== PC 40:9 ==

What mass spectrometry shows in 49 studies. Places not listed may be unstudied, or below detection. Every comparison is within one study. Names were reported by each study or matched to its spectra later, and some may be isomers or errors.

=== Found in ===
- blood plasma (Homo sapiens)  10 studies
- liver (Mus musculus)  7 studies
- blood serum (Homo sapiens)  3 studies
- kidney (Mus musculus)  3 studies
- skeletal muscle (Mus musculus)  3 studies
- retina (Mus musculus)  3 studies
- sciatic nerve (Mus musculus)  3 studies
- blood plasma (Mus musculus)  3 studies
- heart (Mus musculus)  2 studies
- blood plasma (Rattus norvegicus)  2 studies
- skeletal muscle (Danio rerio)  1 study
- Huh-7 Lok cells (Homo sapiens)  1 study
- subcutaneous adipose tissue (Homo sapiens)  1 study
- pancreatic cyst fluid (Homo sapiens)  1 study
- feces (Homo sapiens)  1 study
- thyroid (Homo sapiens)  1 study
- MIA PaCa-2 cells (Homo sapiens)  1 study
- dorsal root ganglion (Mus musculus)  1 study
- cecal contents (Mus musculus)  1 study
- epididymal adipose tissue (Mus musculus)  1 study
- cerebral cortex (Mus musculus)  1 study
- CH12 cells (Mus musculus)  1 study
- blood serum (Mus musculus)  1 study
- blood serum (Mus musculus with Toxoplasma gondii)  1 study
- mPDAC1 cells (Mus musculus)  1 study
- pancreatic cancer cells (Mus musculus)  1 study
- CD4+ T cells (Mus musculus)  1 study
- brain (Mus musculus)  1 study
- supraspinatus muscle (Rattus norvegicus)  1 study
- distal colon (Rattus norvegicus)  1 study
- colon (Rattus norvegicus)  1 study
- intestinal neoplasm (Rattus norvegicus)  1 study
- blood serum (Rattus norvegicus)  1 study
- cultured cells (Trypanosoma brucei brucei)  1 study

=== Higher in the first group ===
- high-fat diet vs control diet, at 24 weeks [blood plasma of male C57BL/6 mice]: 1.6x (n=8)
- fish oil vs control [colon of rats]: 8.7x (n=3)
- fish oil vs no fish oil, both with AOM [colon of rats]: 6.2x (n=3)
- diet reversal to 10% fat vs continued high-fat diet, at 24 weeks [dorsal root ganglia of male C57BL/6 mice]: 2.1x (n=10)

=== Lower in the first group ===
- after meal vs before meal, control low-fat diet [blood plasma of rats fed a low-fat control diet]: 5.6x (n=10)
- high-fat diet vs low-fat control diet, before meal [blood plasma of rats fed a high-fat diet vs blood plasma of rats fed a low-fat control diet]: 52x (n=10)
- high-fat diet vs low-fat control diet, after meal [blood plasma of rats fed a high-fat diet vs blood plasma of rats fed a low-fat control diet]: 11x (n=10)
- Th17 conditions vs no added cytokines, wild type [in vitro differentiated CD4+ T cells from wild-type C57BL/6 mice]: 1.8x (n=3)
- MMV688776 (0.5 µM, 5 h) vs DMSO [cultured bloodstream-form Trypanosoma brucei brucei strain 427 cells]: 1.7x (n=3)
- MMV689028 (0.5 µM, 5 h) vs DMSO [cultured bloodstream-form Trypanosoma brucei brucei strain 427 cells]: 1.6x (n=4)
- MMV689029 (0.5 µM, 5 h) vs DMSO [cultured bloodstream-form Trypanosoma brucei brucei strain 427 cells]: 1.5x (n=4)
- CHCHD10 S55L mutant vs wild type, both on control diet [heart of 75-day-old mice]: 3.5x (n=8)
- lipid-depleted vs lipid-replete serum, in RPMI [KrasG12D; Trp53-null mouse pancreatic ductal adenocarcinoma cells (mPDAC1) cultured in RPMI-1640]: 2x (n=3)
- 30 days after rotator cuff tear vs before tear [left supraspinatus muscle of rats]: 2.6x (n=5)
- 60 days after rotator cuff tear vs before tear [left supraspinatus muscle of rats]: 2x (n=5)